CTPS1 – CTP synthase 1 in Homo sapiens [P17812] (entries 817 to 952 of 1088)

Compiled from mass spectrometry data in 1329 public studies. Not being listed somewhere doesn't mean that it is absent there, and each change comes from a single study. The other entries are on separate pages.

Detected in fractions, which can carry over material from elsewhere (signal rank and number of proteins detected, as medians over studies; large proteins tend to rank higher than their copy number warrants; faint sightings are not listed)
• MM.1S cells, cell surface [#700 of 2900 (1 study)]
• 3D bone model, culture medium [#630 of 2300 (1 study)]
• MOLM-14 cells, extracellular vesicles [#710 of 2800 (1 study)]
• PC-3 cells, extracellular vesicles [#810 of 3600 (1 study)]
• HEK293 cells, exported nanoparticle-condensate complexes [#690 of 2500 (1 study)]
• SUP-B15 cells, cell surface [#670 of 2300 (1 study)]
• engineered vascular tissue, ECM-enriched extract (guanidine) [#1200 of 7800 (1 study)]
• NB-EBC1 cells, plasma membrane [#990 of 5000 (1 study)]
• naive pluripotent stem cells, chromatin [#1100 of 5600 (1 study)]
• MIA PaCa-2 cells, culture medium [#710 of 2500 (1 study)]
• engineered vascular tissue, soluble extract [#1300 of 8100 (1 study)]
• virions (Zaire ebolavirus with Homo sapiens) [#880 of 3300 (1 study)]
• HUVEC, culture medium [#850 of 3100 (1 study)]
• HEK293 cells, mitochondria [#840 of 3000 (2 studies, 520 to 1200)]
• lung cancer cell lines, culture medium [#1000 of 4100 (1 study)]
• angular gyrus, sarkosyl-insoluble fraction [#1400 of 7500 (1 study)]
• neuroblastoma xenograft, plasma membrane [#1100 of 4400 (1 study)]
• K562 cells, lysosomal insoluble fraction [#980 of 3600 (1 study)]
• iPSC-derived astrocytes, extracellular vesicles (Homo sapiens with JC polyomavirus) [#1000 of 3600 (1 study)]
• angular gyrus, Sarkosyl-soluble fraction [#1100 of 4000 (1 study)]
• pancreatic cancer cell lines, culture medium [#1100 of 4100 (1 study)]
• kidney organoids, extracellular matrix [#1100 of 3500 (1 study)]
• foreskin fibroblasts, cytoplasm [#1400 of 5900 (1 study)]
• cancer-associated fibroblasts, culture medium [#1200 of 4100 (1 study)]
• colorectal cancer cell lines, culture medium [#1200 of 4100 (1 study)]
• NBL-S cells, plasma membrane [#1400 of 4800 (1 study)]
• LS1034 cells, culture medium [#1500 of 5700 (1 study)]
• fibroblasts, organelles (Homo sapiens with Murine respirovirus) [#2000 of 6700 (1 study)]

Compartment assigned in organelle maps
• cytosol [U2OS cells, HEK293 cells, SGBS adipocytes, SGBS preadipocytes, THP-1 cells, iNeurons, iPSC-CMs, CFBE41o- cells, A549 cells]

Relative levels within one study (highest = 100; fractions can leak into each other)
• HCC2157 cells 100, MDA-MB-468 cells 92, BT-549 cells 88, MDA-MB-231 cells 72, down to MDA-MB-453 cells 49
• hepatic stellate cells 100, liver sinusoidal endothelial cells 64, Kupffer cells 17, hepatocytes 1
• KOPN-8 cells cell surface 100, EBV B lymphoblastoid cells cell surface 82, BEL-1 cells cell surface 73, RS4;11 cells cell surface 50, down to BV-173 cells cell surface 17
• THP-1 cells 100, HEL92.1.7 cells 42, SKM-1 cells 31, RS4;11 cells 31, down to ML-2 cells 15
• A375 cells 100, SK-MEL-3 cells 72, SH-4 cells 72, RPMI-7951 cells 58, down to G-361 cells 44
• COR-L24 cells 100, TT cells 12, SU.86.86 cells 9, KYSE-270 cells 8
• Hs 766T cells 100, PL45 cells 23, MIA PaCa-2 cells 19, AsPC-1 cells 5
• U2OS cells 100, HEK293T cells 67, RPE1 cells 49, HCT116 cells 43
• HLF cells 100, HLE cells 85, SNU-182 cells 62, HuH-6 cells 60, down to HepG2 cells 25
• LPS141 cells 100, Jurkat cells 88, BLM cells 88, SK-MEL-147 cells 73, down to NCI-H2030 cells 36
• PANC-1 cells 100, SW1990 cells 37, HPAC cells 37, MIA PaCa-2 cells 34, down to AsPC-1 cells 19
• HEK293 cells 100, A549 cells 96, Jurkat cells 83, U2OS cells 79, down to LNCaP cells 19
• HLF cells 100, HLE cells 85, PH5CM-LTb1 cells 67, SNU-182 cells 62, down to HepG2 cells 25
• NCI-H23 cells culture medium 100, NCI-H1437 cells culture medium 47, NCI-H1975 cells culture medium 42
• PANC-1 cells 100, PANC-1 and stellate cell co-culture 86, pancreatic stellate cells 5
• JHOC-5 cells 100, ES-2 cells 74, KURAMOCHI cells 69, CaOV3 cells 67, down to IGROV1 cells 36
• reticulocytes 100, bone marrow reticulocytes 62, red blood cells 20
• fractions of neural stem cells: whole 100, cytosol 94, nucleus 26
• fractions of HEK293T cells: whole 100, microsomes 65, REEP5-positive ER membrane vesicles 58
• fractions of HEK293T cells: whole 100, microsomes 59, SEC61b-positive ER membrane vesicles 46
• fractions of MDA-MB-231 cells: small extracellular vesicles 100, motile vesicles 46, blebbisomes 46, large extracellular vesicles 42

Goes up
• PeS-9 (4 µM, 48 h) vs DMSO vehicle [human 22Rv1 prostate cancer cells]: 1.6x (n=3)
• term vs second trimester gestation [extracellular vesicles isolated from human amniotic fluid]: 2x (n=6)
• EBV infection (2 days) vs uninfected [primary B cells isolated from human peripheral blood and cultured]: 2x (n=3)
• EBV infection (4 days) vs uninfected [primary B cells isolated from human peripheral blood and cultured]: 4.1x (n=3)
• EBV infection (7 days) vs uninfected [primary B cells isolated from human peripheral blood and cultured]: 3.6x (n=3)
• EBV infection (14 days) vs uninfected [primary B cells isolated from human peripheral blood and cultured]: 3.5x (n=3)
• EBV infection (28 days) vs uninfected [primary B cells isolated from human peripheral blood and cultured]: 3.5x (n=3)
• triple-negative breast tumor vs matched adjacent non-tumor tissue [surgically resected breast tissue from patients with triple-negative breast cancer]: 2.1x (n=9)
• BT-549 triple-negative breast cancer cells vs non-tumorigenic MCF-10A cells [human BT-549 breast cancer cells vs human MCF-10A breast epithelial cells]: 1.7x (n=9)
• SARS-CoV-2 infection (24 h) vs mock [human Calu-3 cells]: 1.6x (n=3)
• alpha variant SARS-CoV-2 (7 days) vs not infected [human Calu-3 lung adenocarcinoma cells]: 1.4x (n=3)
• 48 h after BCR stimulation vs before stimulation [primary chronic lymphocytic leukemia B cells from peripheral blood of patients, cultured ex vivo]: 2.1x (n=6)
• 96 h after BCR stimulation vs before stimulation [primary chronic lymphocytic leukemia B cells from peripheral blood of patients, cultured ex vivo]: 3x (n=6)
• colorectal cancer tumor vs adjacent normal tissue [colon tissue from colorectal cancer patients]: 1.9x (n=45)
• neoplastic parenchyma vs histologically healthy acinar parenchyma [microdissected parenchymal regions of pancreas from pancreatic ductal adenocarcinoma patients]: 2.2x (n=9)
• invasive carcinoma vs FOXJ1-negative epithelium [laser-microdissected epithelial cells from human fallopian tube lesions and high-grade serous carcinoma]: 1.6x (n=6)
• BRG1 knockout after 8 months vs early time point [human HCT116 colorectal cancer cells]: 1.3x (n=2)
• Httex1 72Q-GFP vs GFP alone [urea-soluble insoluble fraction of human HEK293 cells transfected with huntingtin exon 1 constructs]: 2.9x (n=3)
• MG132 vs DMSO in cysteine-free medium [human HEK293T cells]: 2.3x (n=4)
• HNF4A DNA-binding domain deletion vs wild type, at day 16 [immature hepatocytes (day 16 of differentiation) derived from human embryonic stem cells]: 1.7x (n=4)
• day 8 vs day 0 of neuronal differentiation [H9 human embryonic stem cells differentiating into induced neurons by NGN2 induction]: 1.3x (n=2)
• day 10 vs day 0 of neuronal differentiation [H9 human embryonic stem cells differentiating into induced neurons by NGN2 induction]: 1.5x (n=2)
• day 12 vs day 0 of neuronal differentiation [H9 human embryonic stem cells differentiating into induced neurons by NGN2 induction]: 1.5x (n=2)
• FAM134A/B/C, TEX264 and CCPG1 quintuple knockout vs wild type [day-12 induced neurons derived from human H9 embryonic stem cells]: 1.4x (n=3); this study has 2 more such comparisons
• ATG12 knockout vs wild type [human H9 embryonic stem cell-derived induced neurons at day 20 of differentiation]: 1.4x (n=4)
• iPSC 201B7 vs parental dermal fibroblasts [human induced pluripotent stem cells 201B7 vs human dermal fibroblasts HDF1388 in culture]: 2.8x (n=3)
• JC polyomavirus infection (day 21) vs mock infection [small extracellular vesicles from the supernatant of human iPSC-derived astrocytes]: 2.4x (n=4)
• JC polyomavirus infection (day 28) vs mock infection [small extracellular vesicles from the supernatant of human iPSC-derived astrocytes]: 2.4x (n=4)
• TNFα and IL-1β stimulation (14 days) vs unstimulated [small extracellular vesicles from the supernatant of human iPSC-derived astrocytes]: 2.2x (n=5)
• day 3 of neuronal differentiation vs undifferentiated iPSCs [human KOLF2.1J iPSCs differentiated into neurons in culture]: 1.5x (n=5)
• day 5 vs day 0 of doxycycline-induced NGN3 differentiation [human NGN3-inducible iPSC-derived neurons (NGN3m line) differentiated in culture]: 1.6x (n=3)
• chronic BRAF-inhibitor resistant vs parental, both DMSO-treated [human K029A melanoma cells]: 1.6x (n=3)
• ATP6V1E1 knockdown vs non-targeting control [lysosomes isolated by Lyso-IP from human K562 CRISPRi cells (total lysosomal extract)]: 1.6x (n=3)
• day 34 vs day 22 of differentiation [kidney organoids differentiated from human induced pluripotent stem cells]: 1.7x (n=3)
• hepatocellular carcinoma tumor vs adjacent non-tumor tissue [liver tissue from patients with hepatocellular carcinoma]: 2x (n=124)
• large cell neuroendocrine carcinoma vs adenocarcinoma [early-stage non-small cell lung cancer tumours]: 1.4x (n=10)
• stimulation (anti-CD3/CD28, IL-12, IL-18, 18 h) vs IL-2 only [IL-2 expanded human MAIT cells isolated from blood and cultured]: 1.5x (n=4)
• CPYPP (10 µM, 24 h) vs untreated [human MDA-MB-435 cells]: 1.5x (n=2)
• radioresistant OE33R vs parental radiosensitive OE33P [human OE33 oesophageal adenocarcinoma cells]: 1.5x (n=4)
• 48 h after enzymatic dissociation vs undissociated monolayer [human induced pluripotent stem cell-derived retinal pigment epithelium monolayers]: 1.5x (n=3)
• palbociclib alone (enlarged) vs palbociclib plus Torin1 for 6 days [human RPE1 cells arrested in G1 with palbociclib]: 1.6x (n=3)
• enlarged cells vs contact-inhibited cells, both in palbociclib for 6 days [human RPE1 cells arrested in G1 with palbociclib]: 1.5x (n=3)
• ST8Sia2 siRNA silencing vs transfection reagent alone, both infected with T. cruzi [human SH-SY5Y neuroblastoma cells infected with Trypanosoma cruzi]: 1.7x (n=3)
• 7 days after wounding vs 1 day after wounding [full-thickness skin biopsies from leg wounds of healthy older adults]: 1.4x (n=14)
• periprosthetic joint infection vs non-infectious arthroplasty failure [sonicate fluid from arthroplasty components removed at revision surgery from people]: 2x (n=24)
• chronic vs acute stimulation at day 6 [in vitro stimulated primary human T cells]: 1.8x (n=3)
• chronic vs acute stimulation at day 8 [in vitro stimulated primary human T cells]: 1.8x (n=3)
• TNF plus cycloheximide (4 h) vs before treatment [culture supernatant of human THP-1 cells]: 2.2x (n=4)
• TNF plus cycloheximide (24 h) vs before treatment [culture supernatant of human THP-1 cells]: 1.6x (n=4)
• type B3 thymoma vs type A thymoma [human thymus tissue]: quantified only in thymoma B3 (n=5)
• 32 °C vs 37 °C in CPSF6 knockdown cells [human U-2 OS osteosarcoma cells]: 1.5x (n=4)
• reconditioning with whole blood vs decellularized [tissue-engineered human veins]: 2.1x (n=15)

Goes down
• dBET6-resistant vs parental [human A1847 ovarian cancer cells]: 1.6x (n=4)
• 24 h after induction vs uninduced, both DMSO vehicle [chromatin fraction of human BLaER1 cells]: 1.5x (n=3)
• cortical organoids (IDMA medium) vs undifferentiated iPSCs [10-week cortical organoids differentiated from human induced pluripotent stem cells vs human induced pluripotent stem cells (UCLiOO017-A-1 line)]: 1.6x (n=3)
• cortical organoids (BrainPhys medium) vs undifferentiated iPSCs [10-week cortical organoids differentiated from human induced pluripotent stem cells vs human induced pluripotent stem cells (UCLiOO017-A-1 line)]: 1.6x (n=3)
• STM METTL3 inhibitor vs DMSO [cultured human cells]: 1.5x (n=4)
• 30 days of differentiation vs undifferentiated stem cells [human neocortex-derived neuroepithelial stem cell cultures]: 4.2x (n=3)
• 60 days of differentiation vs undifferentiated stem cells [human neocortex-derived neuroepithelial stem cell cultures]: 7x (n=3)
• 90 days of differentiation vs undifferentiated stem cells [human neocortex-derived neuroepithelial stem cell cultures]: 7.7x (n=3)
• 120 days of differentiation vs undifferentiated stem cells [human neocortex-derived neuroepithelial stem cell cultures]: 13x (n=2)
• doxycycline-induced EWSR1-FLI1 knockdown vs untreated [human EW-22 Ewing sarcoma cells with doxycycline-inducible EWSR1-FLI1 shRNA]: 1.7x (n=3)
• Alzheimer's disease (Braak 4-6) vs non-demented controls (Braak 0-3) [frontal cortex tissue homogenates from human donors]: 1.6x (n=30)
• cerebral amyloid angiopathy vs non-demented controls (Braak 0-3) [frontal cortex tissue homogenates from human donors]: 1.7x (n=5)
• MRPS27 knockout vs wild type [human HEK293 cells]: 2.1x (n=4)
• chronic heat stress 39 °C for 1 day vs 37 °C, wild type [human HEK293T cells]: 1.6x (n=3)
• chronic heat stress 39 °C for 4 days vs 37 °C, wild type [human HEK293T cells]: 1.7x (n=3)
• chronic heat stress 39 °C for 4 days vs 37 °C, Hsp90α knockout [human HEK293T cells]: 1.7x (n=3)
• chronic heat stress 39 °C for 4 days vs 37 °C, Hsp90β knockout [human HEK293T cells]: 1.6x (n=3)
• day 12 of hepatogenic differentiation vs day 0 undifferentiated [human induced pluripotent stem cells undergoing hepatogenic differentiation]: 2x (n=4)
• day 12 of HC3X differentiation vs day 0 undifferentiated [human induced pluripotent stem cells undergoing hepatogenic differentiation]: 1.8x (n=4)
• MG132 (from 2 h after infection) vs no MG132, in vaccinia virus infection at 12 h [human HFFF-TERT fibroblasts]: 1.3x (n=3)
• induced hepatocytes vs iPSCs, both control [induced hepatocytes differentiated from human iPSCs in culture vs human induced pluripotent stem cells]: 1.9x (n=5)
• Ngn2-induced neurons (18 days) vs hiPSCs [human hiPSC-derived Ngn2-induced neurons vs human hiPSCs]: 1.6x (n=2)
• day 40 neurons vs undifferentiated iPSCs [human iPSC-derived NGN2-induced glial-free excitatory neurons (igNeurons) differentiated from iPSCs]: 1.7x (n=3)
• aneurysm tissue without thrombus vs control aorta [infrarenal abdominal aorta tissue from human adults]: 3.4x (n=5)
• day 60 vs day 5 of maturation, cTnC D65A mutant [human iPSC-derived cardiomyocytes]: 3.7x (n=3)
• day 4 of differentiation vs day 0 iPSCs [human Ff-I01 iPSCs differentiated into hepatocyte-like cells in 2D culture]: 1.7x (n=2)
• day 7 of differentiation vs day 0 iPSCs [human Ff-I01 iPSCs differentiated into hepatocyte-like cells in 2D culture]: 3.4x (n=3)
• day 9 of differentiation vs day 0 iPSCs [human Ff-I01 iPSCs differentiated into hepatocyte-like cells in 2D culture]: 3x (n=3)
• day 11 of differentiation vs day 0 iPSCs [human Ff-I01 iPSCs differentiated into hepatocyte-like cells in 2D culture]: 3.6x (n=3); this study has 3 more such comparisons
• apical-out suspension culture vs Matrigel culture, both in differentiation medium for 6 days [human jejunal enteroids derived from adult stem cells]: 1.9x (n=4)
• PMA vs untreated, in SNORD127-inactivated cells [human K562 cells with SNORD127 gene inactivated]: 1.8x (n=3)
• PMA vs untreated, in SNORD98-inactivated cells [human K562 cells with SNORD98 gene inactivated]: 1.7x (n=4)
• PMA vs untreated, in SNORD91A-inactivated cells [human K562 cells with SNORD91A gene inactivated]: 1.8x (n=4)
• differentiation day 1 (24 h) vs proliferating myoblasts (day -1) [immortalized human KM155C25 skeletal muscle satellite cells]: 1.3x (n=3)